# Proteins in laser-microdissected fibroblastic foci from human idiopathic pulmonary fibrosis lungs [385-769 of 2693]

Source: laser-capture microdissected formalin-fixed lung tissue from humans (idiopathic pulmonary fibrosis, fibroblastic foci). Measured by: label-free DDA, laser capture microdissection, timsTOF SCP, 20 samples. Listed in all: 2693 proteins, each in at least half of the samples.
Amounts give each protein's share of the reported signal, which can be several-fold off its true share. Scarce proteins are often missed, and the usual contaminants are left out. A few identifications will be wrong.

Rank,Symbol,Protein,Amount (%),Found in
385,RPL18,Large ribosomal subunit protein eL18,0.023,20/20
386,BASP1,Brain acid soluble protein 1,0.023,20/20
387,HNRNPR,Heterogeneous nuclear ribonucleoprotein R,0.023,20/20
388,SLC25A3,Solute carrier family 25 member 3,0.022,20/20
389,CNN2,Calponin-2,0.022,20/20
390,MTHFD1,"C-1-tetrahydrofolate synthase, cytoplasmic",0.022,20/20
391,ELN,Elastin,0.022,20/20
392,IDE,Insulin-degrading enzyme,0.022,20/20
393,RPL5,Large ribosomal subunit protein uL18,0.022,20/20
394,RPLP2,Large ribosomal subunit protein P2,0.022,20/20
395,SSB,Lupus La protein,0.022,20/20
396,LGALS3,Galectin-3,0.022,20/20
397,DDX17,Probable ATP-dependent RNA helicase DDX17,0.022,20/20
398,RPS25,Small ribosomal subunit protein eS25,0.022,20/20
399,PDIA6,Protein disulfide-isomerase A6,0.022,20/20
400,KCTD12,BTB/POZ domain-containing protein KCTD12,0.022,20/20
401,MDH1,"Malate dehydrogenase, cytoplasmic",0.022,20/20
402,CCT5,T-complex protein 1 subunit epsilon,0.021,20/20
403,PPFIA1,Liprin-alpha-1,0.021,19/20
404,PSMA1,Proteasome subunit alpha type-1,0.021,20/20
405,NONO,Non-POU domain-containing octamer-binding protein,0.021,20/20
406,RPL8,Large ribosomal subunit protein uL2,0.021,20/20
407,ARG1,Arginase-1,0.021,20/20
408,UGP2,UTP--glucose-1-phosphate uridylyltransferase,0.021,20/20
409,ACADVL,"Very long-chain specific acyl-CoA dehydrogenase, mitochondrial",0.021,20/20
410,RAB1A,Ras-related protein Rab-1A,0.021,20/20
411,PSAP,Prosaposin,0.021,20/20
412,RPS19,Small ribosomal subunit protein eS19,0.021,20/20
413,HYOU1,Hypoxia up-regulated protein 1,0.021,20/20
414,AEBP1,Adipocyte enhancer-binding protein 1,0.021,20/20
415,NPEPPS,Puromycin-sensitive aminopeptidase,0.021,20/20
416,PHB1,Prohibitin 1,0.021,20/20
417,GNB2,Guanine nucleotide-binding protein G(I)/G(S)/G(T) subunit beta-2,0.02,20/20
418,GOT2,"Aspartate aminotransferase, mitochondrial",0.02,20/20
419,ACO2,"Aconitate hydratase, mitochondrial",0.02,20/20
420,LMNB1,Lamin-B1,0.02,20/20
421,LMNB2,Lamin-B2,0.02,20/20
422,ACAT1,"Acetyl-CoA acetyltransferase, mitochondrial",0.02,20/20
423,FMO3,Flavin-containing monooxygenase 3,0.02,18/20
424,CAVIN3,Caveolae-associated protein 3,0.02,20/20
425,MAOA,Amine oxidase [flavin-containing] A,0.02,20/20
426,AKR1A1,Aldo-keto reductase family 1 member A1,0.02,20/20
427,MYO1D,Unconventional myosin-Id,0.02,20/20
428,MAPK1,Mitogen-activated protein kinase 1,0.02,20/20
429,LMOD1,Leiomodin-1,0.02,20/20
430,CDC42,Cell division control protein 42 homolog,0.02,20/20
431,PPL,Periplakin,0.019,20/20
432,SERPINB6,Serpin B6,0.019,20/20
433,ILF3,Interleukin enhancer-binding factor 3,0.019,20/20
434,HP1BP3,Heterochromatin protein 1-binding protein 3,0.019,20/20
435,YWHAG,14-3-3 protein gamma,0.019,20/20
436,CTTN,Src substrate cortactin,0.019,20/20
437,RAC1,Ras-related C3 botulinum toxin substrate 1,0.019,20/20
438,NME1,Nucleoside diphosphate kinase A,0.019,20/20
439,RPL3,Large ribosomal subunit protein uL3,0.019,20/20
440,ATL3,Atlastin-3,0.019,20/20
441,PARVA,Alpha-parvin,0.019,20/20
442,COL10A1,Collagen alpha-1(X) chain,0.019,20/20
443,UTRN,Utrophin,0.019,20/20
444,VDAC1,Non-selective voltage-gated ion channel VDAC1,0.018,20/20
445,EHD4,EH domain-containing protein 4,0.018,20/20
446,RPL15,Large ribosomal subunit protein eL15,0.018,20/20
447,NID2,Nidogen-2,0.018,20/20
448,PDLIM5,PDZ and LIM domain protein 5,0.018,20/20
449,RAB2A,Ras-related protein Rab-2A,0.018,20/20
450,SNX2,Sorting nexin-2,0.018,20/20
451,H1-2,Histone H1.2,0.018,20/20
452,PA2G4,Proliferation-associated protein 2G4,0.018,20/20
453,RAB7A,Ras-related protein Rab-7a,0.018,20/20
454,EPX,Eosinophil peroxidase,0.018,20/20
455,ARCN1,Coatomer subunit delta,0.018,20/20
456,PGAM1,Phosphoglycerate mutase 1,0.018,20/20
457,YWHAQ,14-3-3 protein theta,0.018,20/20
458,DDX39B,Spliceosome RNA helicase DDX39B,0.018,20/20
459,C5,Complement C5,0.018,20/20
460,PRDX5,"Peroxiredoxin-5, mitochondrial",0.018,20/20
461,MRC1,Macrophage mannose receptor 1,0.018,20/20
462,MXRA5,Matrix-remodeling-associated protein 5,0.017,20/20
463,VPS35,Vacuolar protein sorting-associated protein 35,0.017,20/20
464,PPP1R12A,Protein phosphatase 1 regulatory subunit 12A,0.017,20/20
465,TPM3,Tropomyosin alpha-3 chain,0.017,20/20
466,ITGA1,Integrin alpha-1,0.017,20/20
467,YBX1,Y-box-binding protein 1,0.017,20/20
468,SFPQ,"Splicing factor, proline- and glutamine-rich",0.017,20/20
469,ATP5PO,"ATP synthase peripheral stalk subunit OSCP, mitochondrial",0.017,20/20
470,RBMX,"RNA-binding motif protein, X chromosome",0.017,20/20
471,RPLP0,Large ribosomal subunit protein uL10,0.017,20/20
472,CCT3,T-complex protein 1 subunit gamma,0.017,20/20
473,PGRMC1,Membrane-associated progesterone receptor component 1,0.017,20/20
474,MYO1B,Unconventional myosin-Ib,0.017,20/20
475,PPP2R1A,Serine/threonine-protein phosphatase 2A 65 kDa regulatory subunit A alpha isoform,0.017,20/20
476,RPL22,Large ribosomal subunit protein eL22,0.017,20/20
477,PSMA7,Proteasome subunit alpha type-7,0.017,20/20
478,KHSRP,Far upstream element-binding protein 2,0.017,20/20
479,HNRNPA3,Heterogeneous nuclear ribonucleoprotein A3,0.017,20/20
480,MIF,Macrophage migration inhibitory factor,0.017,20/20
481,RTCB,RNA-splicing ligase RtcB homolog,0.017,20/20
482,VDAC2,Non-selective voltage-gated ion channel VDAC2,0.016,20/20
483,NSF,Vesicle-fusing ATPase,0.016,20/20
484,FASN,Fatty acid synthase,0.016,20/20
485,RAD23B,UV excision repair protein RAD23 homolog B,0.016,20/20
486,HNRNPD,Heterogeneous nuclear ribonucleoprotein D0,0.016,20/20
487,VARS1,Valine--tRNA ligase,0.016,20/20
488,GC,Vitamin D-binding protein,0.016,20/20
489,DPT,Dermatopontin,0.016,20/20
490,PKP1,Plakophilin-1,0.016,20/20
491,COL16A1,Collagen alpha-1(XVI) chain,0.016,20/20
492,CD9,CD9 antigen,0.016,20/20
493,BLMH,Bleomycin hydrolase,0.016,20/20
494,TIMP3,Metalloproteinase inhibitor 3,0.016,20/20
495,HNRNPA1,Heterogeneous nuclear ribonucleoprotein A1,0.016,20/20
496,CKB,Creatine kinase B-type,0.016,20/20
497,CA2,Carbonic anhydrase 2,0.016,20/20
498,ALDH1B1,"Aldehyde dehydrogenase X, mitochondrial",0.016,20/20
499,PFKL,"ATP-dependent 6-phosphofructokinase, liver type",0.016,20/20
500,ANXA7,Annexin A7,0.016,20/20
501,MFAP4,Microfibril-associated glycoprotein 4,0.016,20/20
502,ITGAV,Integrin alpha-V,0.016,20/20
503,ARPC5,Actin-related protein 2/3 complex subunit 5,0.016,20/20
504,CNDP2,Cytosolic non-specific dipeptidase,0.016,20/20
505,FGD6,"FYVE, RhoGEF and PH domain-containing protein 6",0.016,15/20
506,RPS14,Small ribosomal subunit protein uS11,0.015,20/20
507,NPC1,NPC intracellular cholesterol transporter 1,0.015,20/20
508,ANXA11,Annexin A11,0.015,20/20
509,COL15A1,Collagen alpha-1(XV) chain,0.015,20/20
510,MAPRE1,Microtubule-associated protein RP/EB family member 1,0.015,20/20
511,MFAP2,Microfibrillar-associated protein 2,0.015,20/20
512,MYADM,Myeloid-associated differentiation marker,0.015,20/20
513,AK1,Adenylate kinase isoenzyme 1,0.015,20/20
514,SOD1,Superoxide dismutase [Cu-Zn],0.015,20/20
515,WASHC5,WASH complex subunit 5,0.015,20/20
516,GSTO1,Glutathione S-transferase omega-1,0.015,20/20
517,ASAH1,Acid ceramidase,0.015,20/20
518,GDI1,Rab GDP dissociation inhibitor alpha,0.015,20/20
519,GPX3,Glutathione peroxidase 3,0.015,20/20
520,SRI,Sorcin,0.015,20/20
521,CORO1C,Coronin-1C,0.015,20/20
522,CYFIP1,Cytoplasmic FMR1-interacting protein 1,0.015,20/20
523,ARF4,ADP-ribosylation factor 4,0.015,20/20
524,HSD17B10,3-hydroxyacyl-CoA dehydrogenase type-2,0.015,20/20
525,IGKV3-20,Immunoglobulin kappa variable 3-20,0.015,20/20
526,EPRS1,Bifunctional glutamate/proline--tRNA ligase,0.015,20/20
527,COTL1,Coactosin-like protein,0.015,20/20
528,CTSB,Cathepsin B,0.014,20/20
529,PTMA,Prothymosin alpha,0.014,20/20
530,RPL11,Large ribosomal subunit protein uL5,0.014,20/20
531,RPL13A,Large ribosomal subunit protein uL13,0.014,20/20
532,FKBP10,Peptidyl-prolyl cis-trans isomerase FKBP10,0.014,20/20
533,LAMB1,Laminin subunit beta-1,0.014,20/20
534,DLST,"Dihydrolipoyllysine-residue succinyltransferase component of 2-oxoglutarate dehydrogenase complex, mitochondrial",0.014,20/20
535,SEC31A,Protein transport protein Sec31A,0.014,20/20
536,S100A13,Protein S100-A13,0.014,20/20
537,IGKV3-7,Probable non-functional immunoglobulin kappa variable 3-7,0.014,20/20
538,COPB1,Coatomer subunit beta,0.014,20/20
539,ARPC3,Actin-related protein 2/3 complex subunit 3,0.014,20/20
540,SOD2,"Superoxide dismutase [Mn], mitochondrial",0.014,20/20
541,DHX9,ATP-dependent RNA helicase A,0.014,20/20
542,ANXA3,Annexin A3,0.014,20/20
543,DDB1,DNA damage-binding protein 1,0.014,20/20
544,G6PD,Glucose-6-phosphate 1-dehydrogenase,0.014,20/20
545,LAMP1,Lysosome-associated membrane glycoprotein 1,0.014,20/20
546,TUBB2A,Tubulin beta-2A chain,0.014,20/20
547,HNRNPH1,Heterogeneous nuclear ribonucleoprotein H,0.014,20/20
548,TRIM28,Transcription intermediary factor 1-beta,0.014,20/20
549,RPS13,Small ribosomal subunit protein uS15,0.014,20/20
550,NNMT,Nicotinamide N-methyltransferase,0.014,20/20
551,RPS5,Small ribosomal subunit protein uS7,0.014,20/20
552,NES,Nestin,0.014,20/20
553,HNRNPUL2,Heterogeneous nuclear ribonucleoprotein U-like protein 2,0.014,20/20
554,APOE,Apolipoprotein E,0.014,20/20
555,H2BC26,Histone H2B type 3-B,0.013,20/20
556,SLPI,Antileukoproteinase,0.013,19/20
557,FKBP9,Peptidyl-prolyl cis-trans isomerase FKBP9,0.013,20/20
558,CCT4,T-complex protein 1 subunit delta,0.013,20/20
559,RPS21,Small ribosomal subunit protein eS21,0.013,20/20
560,ATP6V1A,V-type proton ATPase catalytic subunit A,0.013,20/20
561,CA3,Carbonic anhydrase 3,0.013,20/20
562,HSPA2,Heat shock-related 70 kDa protein 2,0.013,20/20
563,RPL27A,Large ribosomal subunit protein uL15,0.013,20/20
564,IGHV3-7,Immunoglobulin heavy variable 3-7,0.013,20/20
565,CAPNS1,Calpain small subunit 1,0.013,20/20
566,SORBS2,Sorbin and SH3 domain-containing protein 2,0.013,20/20
567,HSPB6,Heat shock protein beta-6,0.013,20/20
568,SRSF2,Serine/arginine-rich splicing factor 2,0.013,20/20
569,UGDH,UDP-glucose 6-dehydrogenase,0.013,20/20
570,PSMA5,Proteasome subunit alpha type-5,0.013,20/20
571,DNM2,Dynamin-2,0.013,20/20
572,DDOST,Dolichyl-diphosphooligosaccharide--protein glycosyltransferase 48 kDa subunit,0.013,20/20
573,SH3BGRL3,SH3 domain-binding glutamic acid-rich-like protein 3,0.013,20/20
574,GSDMA,Gasdermin-A,0.013,20/20
575,ENTPD1,Ectonucleoside triphosphate diphosphohydrolase 1,0.013,20/20
576,DARS1,"Aspartate--tRNA ligase, cytoplasmic",0.013,20/20
577,RTN4,Reticulon-4,0.013,20/20
578,NNT,"NAD(P) transhydrogenase, mitochondrial",0.013,20/20
579,RPL28,Large ribosomal subunit protein eL28,0.013,20/20
580,MYH14,Myosin-14,0.013,20/20
581,CS,"Citrate synthase, mitochondrial",0.013,20/20
582,WARS1,"Tryptophan--tRNA ligase, cytoplasmic",0.013,20/20
583,OGDH,2-oxoglutarate dehydrogenase complex component E1,0.013,20/20
584,RPL10A,Large ribosomal subunit protein uL1,0.013,20/20
585,SEC22B,Vesicle-trafficking protein SEC22b,0.013,20/20
586,TNXB,Tenascin-X,0.013,20/20
587,KTN1,Kinectin,0.013,20/20
588,HSPA4,Heat shock 70 kDa protein 4,0.013,20/20
589,ALDOC,Fructose-bisphosphate aldolase C,0.013,20/20
590,UGGT1,UDP-glucose:glycoprotein glucosyltransferase 1,0.013,20/20
591,RPN2,Dolichyl-diphosphooligosaccharide--protein glycosyltransferase subunit 2,0.012,20/20
592,PSMA6,Proteasome subunit alpha type-6,0.012,20/20
593,ITIH2,Inter-alpha-trypsin inhibitor heavy chain H2,0.012,20/20
594,AARS1,"Alanine--tRNA ligase, cytoplasmic",0.012,20/20
595,RPL12,Large ribosomal subunit protein uL11,0.012,20/20
596,RPL35A,Large ribosomal subunit protein eL33,0.012,20/20
597,NEXN,Nexilin,0.012,20/20
598,LMAN2,Vesicular integral-membrane protein VIP36,0.012,20/20
599,AKR1B1,Aldo-keto reductase family 1 member B1,0.012,20/20
600,LMO7,LIM domain only protein 7,0.012,19/20
601,AK2,"Adenylate kinase 2, mitochondrial",0.012,20/20
602,SFXN3,Sideroflexin-3,0.012,20/20
603,CHCHD2,Coiled-coil-helix-coiled-coil-helix domain-containing protein 2,0.012,20/20
604,ST13,Hsc70-interacting protein,0.012,20/20
605,SLMAP,Sarcolemmal membrane-associated protein,0.012,20/20
606,CAVIN2,Caveolae-associated protein 2,0.012,20/20
607,RPL19,Large ribosomal subunit protein eL19,0.012,20/20
608,TPPP3,Tubulin polymerization-promoting protein family member 3,0.012,20/20
609,HMGB1,High mobility group protein B1,0.012,20/20
610,ATP2B4,Plasma membrane calcium-transporting ATPase 4,0.012,20/20
611,ESD,S-formylglutathione hydrolase,0.012,20/20
612,TMEM43,Transmembrane protein 43,0.012,20/20
613,PDHB,"Pyruvate dehydrogenase E1 component subunit beta, mitochondrial",0.012,20/20
614,RAB6A,Ras-related protein Rab-6A,0.012,20/20
615,PSMA3,Proteasome subunit alpha type-3,0.012,20/20
616,H1-0,Histone H1.0,0.012,20/20
617,APOA4,Apolipoprotein A-IV,0.012,20/20
618,AP2B1,AP-2 complex subunit beta,0.012,20/20
619,SNX3,Sorting nexin-3,0.012,20/20
620,TYMP,Thymidine phosphorylase,0.012,20/20
621,PSMA4,Proteasome subunit alpha type-4,0.012,20/20
622,LMAN1,Protein ERGIC-53,0.012,20/20
623,FUBP1,Far upstream element-binding protein 1,0.012,20/20
624,PSMB1,Proteasome subunit beta type-1,0.012,20/20
625,TMSB10,Thymosin beta-10,0.012,20/20
626,COX5B,"Cytochrome c oxidase subunit 5B, mitochondrial",0.012,20/20
627,RHOA,Transforming protein RhoA,0.012,20/20
628,CAPN2,Calpain-2 catalytic subunit,0.012,20/20
629,COL6A6,Collagen alpha-6(VI) chain,0.012,20/20
630,SGCD,Delta-sarcoglycan,0.012,20/20
631,DDX3X,ATP-dependent RNA helicase DDX3X,0.012,20/20
632,PIGR,Polymeric immunoglobulin receptor,0.012,20/20
633,FBP1,"Fructose-1,6-bisphosphatase 1",0.012,20/20
634,CLTB,Clathrin light chain B,0.012,20/20
635,PGM2,Phosphopentomutase,0.012,20/20
636,MAOB,Amine oxidase [flavin-containing] B,0.012,20/20
637,RPS15A,Small ribosomal subunit protein uS8,0.011,20/20
638,C1QC,Complement C1q subcomponent subunit C,0.011,20/20
639,BCAP31,B-cell receptor-associated protein 31,0.011,20/20
640,PHGDH,D-3-phosphoglycerate dehydrogenase,0.011,20/20
641,AAR2,Protein AAR2 homolog,0.011,14/20
642,KPNB1,Importin subunit beta-1,0.011,20/20
643,RUVBL2,RuvB-like 2,0.011,20/20
644,AK3,"GTP:AMP phosphotransferase AK3, mitochondrial",0.011,20/20
645,PRKAR2A,cAMP-dependent protein kinase type II-alpha regulatory subunit,0.011,20/20
646,RAB5C,Ras-related protein Rab-5C,0.011,20/20
647,C4BPA,C4b-binding protein alpha chain,0.011,20/20
648,PRR12,Proline-rich protein 12,0.011,20/20
649,CSTB,Cystatin-B,0.011,20/20
650,DBNL,Drebrin-like protein,0.011,20/20
651,RPL35,Large ribosomal subunit protein uL29,0.011,20/20
652,ATP5F1C,"ATP synthase F(1) complex subunit gamma, mitochondrial",0.011,20/20
653,SRP72,Signal recognition particle subunit SRP72,0.011,18/20
654,MACROH2A1,Core histone macro-H2A.1,0.011,20/20
655,SYNM,Synemin,0.011,20/20
656,CPNE3,Copine-3,0.011,20/20
657,PDLIM3,PDZ and LIM domain protein 3,0.011,20/20
658,HNRNPL,Heterogeneous nuclear ribonucleoprotein L,0.011,20/20
659,EEF1B2,Elongation factor 1-beta,0.011,20/20
660,STAT1,Signal transducer and activator of transcription 1-alpha/beta,0.011,20/20
661,RPL26,Large ribosomal subunit protein uL24,0.011,20/20
662,FUS,RNA-binding protein FUS,0.011,20/20
663,GARS1,Glycine--tRNA ligase,0.011,20/20
664,SNCG,Gamma-synuclein,0.011,18/20
665,UBE2V1,Ubiquitin-conjugating enzyme E2 variant 1,0.011,20/20
666,EIF4G1,Eukaryotic translation initiation factor 4 gamma 1,0.011,20/20
667,FTL,Ferritin light chain,0.011,20/20
668,UBE2N,Ubiquitin-conjugating enzyme E2 N,0.011,20/20
669,MAP1B,Microtubule-associated protein 1B,0.011,20/20
670,ACAA2,"3-ketoacyl-CoA thiolase, mitochondrial",0.011,20/20
671,MTDH,Protein LYRIC,0.011,20/20
672,ARL6IP5,PRA1 family protein 3,0.011,20/20
673,MCAM,Cell surface glycoprotein MUC18,0.011,20/20
674,B2M,Beta-2-microglobulin,0.011,20/20
675,EIF4A3,Eukaryotic initiation factor 4A-III,0.011,20/20
676,RCN1,Reticulocalbin-1,0.011,20/20
677,CCT7,T-complex protein 1 subunit eta,0.011,20/20
678,ELAVL1,ELAV-like protein 1,0.011,20/20
679,NACA,"Nascent polypeptide-associated complex subunit alpha, muscle-specific form",0.011,20/20
680,AP2A2,AP-2 complex subunit alpha-2,0.011,20/20
681,RPS7,Small ribosomal subunit protein eS7,0.011,20/20
682,ITIH4,Inter-alpha-trypsin inhibitor heavy chain H4,0.011,20/20
683,PCYOX1,Prenylcysteine oxidase 1,0.011,20/20
684,PRKG1,cGMP-dependent protein kinase 1,0.011,20/20
685,HLA-DRB1,"HLA class II histocompatibility antigen, DRB1 beta chain",0.011,20/20
686,ITGB2,Integrin beta-2,0.011,20/20
687,LIMA1,LIM domain and actin-binding protein 1,0.011,20/20
688,HSD17B4,Peroxisomal multifunctional enzyme type 2,0.011,20/20
689,RRAS,Ras-related protein R-Ras,0.011,20/20
690,TMED10,Transmembrane emp24 domain-containing protein 10,0.01,20/20
691,FARSB,Phenylalanine--tRNA ligase beta subunit,0.01,20/20
692,NPM1,Nucleophosmin,0.01,20/20
693,SERPINC1,Antithrombin-III,0.01,20/20
694,DLD,"Dihydrolipoyl dehydrogenase, mitochondrial",0.01,20/20
695,STIP1,Stress-induced-phosphoprotein 1,0.01,20/20
696,PTMS,Parathymosin,0.01,20/20
697,JCHAIN,Immunoglobulin J chain,0.01,20/20
698,AMBP,Protein AMBP,0.01,20/20
699,PCBP2,Poly(rC)-binding protein 2,0.01,20/20
700,IGKV3D-11,Immunoglobulin kappa variable 3D-11,0.01,20/20
701,HARS1,"Histidine--tRNA ligase, cytoplasmic",0.01,20/20
702,CD59,CD59 glycoprotein,0.01,20/20
703,CAPZA2,F-actin-capping protein subunit alpha-2,0.01,20/20
704,HDGF,Hepatoma-derived growth factor,0.01,20/20
705,PTBP1,Polypyrimidine tract-binding protein 1,0.01,20/20
706,AP2M1,AP-2 complex subunit mu,0.01,20/20
707,ERP44,Endoplasmic reticulum resident protein 44,0.01,20/20
708,IGHV3-30,Immunoglobulin heavy variable 3-30,0.01,20/20
709,GBP1,Guanylate-binding protein 1,0.01,20/20
710,ACLY,ATP-citrate synthase,0.01,20/20
711,VPS26A,Vacuolar protein sorting-associated protein 26A,0.01,20/20
712,SNX1,Sorting nexin-1,0.01,20/20
713,PLIN3,Perilipin-3,0.01,20/20
714,HEXB,Beta-hexosaminidase subunit beta,0.01,20/20
715,NIBAN2,Protein Niban 2,0.01,20/20
716,ROCK2,Rho-associated protein kinase 2,0.01,20/20
717,CPNE1,Copine-1,0.01,20/20
718,SYNCRIP,Heterogeneous nuclear ribonucleoprotein Q,0.01,20/20
719,PFAS,Phosphoribosylformylglycinamidine synthase,0.0099,12/20
720,ADD1,Alpha-adducin,0.0099,20/20
721,USO1,General vesicular transport factor p115,0.0099,20/20
722,SEC23A,Protein transport protein Sec23A,0.0099,20/20
723,CD44,CD44 antigen,0.0099,20/20
724,CRIP1,Cysteine-rich protein 1,0.0099,20/20
725,CPA3,Mast cell carboxypeptidase A,0.0098,19/20
726,PLG,Plasminogen,0.0098,20/20
727,PECAM1,Platelet endothelial cell adhesion molecule,0.0097,20/20
728,DMD,Dystrophin,0.0097,20/20
729,ATP6V1B2,"V-type proton ATPase subunit B, brain isoform",0.0097,20/20
730,RSU1,Ras suppressor protein 1,0.0096,20/20
731,SEC24D,Protein transport protein Sec24D,0.0096,20/20
732,BDH2,Dehydrogenase/reductase SDR family member 6,0.0096,20/20
733,APMAP,Adipocyte plasma membrane-associated protein,0.0096,20/20
734,VASP,Vasodilator-stimulated phosphoprotein,0.0095,20/20
735,BLVRB,Flavin reductase (NADPH),0.0095,20/20
736,IGKV2-28,Immunoglobulin kappa variable 2-28,0.0095,20/20
737,RPL14,Large ribosomal subunit protein eL14,0.0095,20/20
738,TPD52L2,Tumor protein D54,0.0095,20/20
739,PTGFRN,Prostaglandin F2 receptor negative regulator,0.0095,20/20
740,ETFB,Electron transfer flavoprotein subunit beta,0.0095,20/20
741,SVIL,Supervillin,0.0094,20/20
742,DYNC1I2,Cytoplasmic dynein 1 intermediate chain 2,0.0094,20/20
743,KLC1,Kinesin light chain 1,0.0094,20/20
744,TRIR,Telomerase RNA component interacting RNase,0.0094,19/20
745,APOD,Apolipoprotein D,0.0094,20/20
746,LAMB3,Laminin subunit beta-3,0.0094,17/20
747,RPL34,Large ribosomal subunit protein eL34,0.0093,20/20
748,ESYT1,Extended synaptotagmin-1,0.0093,20/20
749,HLA-B,"HLA class I histocompatibility antigen, B alpha chain",0.0093,20/20
750,KHDRBS1,"KH domain-containing, RNA-binding, signal transduction-associated protein 1",0.0092,20/20
751,IGHV4-61,Immunoglobulin heavy variable 4-61,0.0092,20/20
752,PRDX3,"Thioredoxin-dependent peroxide reductase, mitochondrial",0.0092,20/20
753,DDAH2,Putative hydrolase DDAH2,0.0091,20/20
754,CDC37,Hsp90 co-chaperone Cdc37,0.0091,20/20
755,SERPINA12,Serpin A12,0.0091,20/20
756,CTSH,Pro-cathepsin H,0.0091,20/20
757,EIF4A2,Eukaryotic initiation factor 4A-II,0.0091,20/20
758,RPL32,Large ribosomal subunit protein eL32,0.0091,20/20
759,ATP6V1E1,V-type proton ATPase subunit E 1,0.009,20/20
760,LAMA4,Laminin subunit alpha-4,0.009,20/20
761,COX6C,Cytochrome c oxidase subunit 6C,0.009,20/20
762,FH,"Fumarate hydratase, mitochondrial",0.009,20/20
763,RPL24,Large ribosomal subunit protein eL24,0.009,20/20
764,ALDH1L2,Mitochondrial 10-formyltetrahydrofolate dehydrogenase,0.0089,20/20
765,PRDX4,Peroxiredoxin-4,0.0089,20/20
766,PLPBP,Pyridoxal phosphate homeostasis protein,0.0089,20/20
767,GSTM3,Glutathione S-transferase Mu 3,0.0089,20/20
768,COX5A,"Cytochrome c oxidase subunit 5A, mitochondrial",0.0089,20/20
769,PICALM,Phosphatidylinositol-binding clathrin assembly protein,0.0089,20/20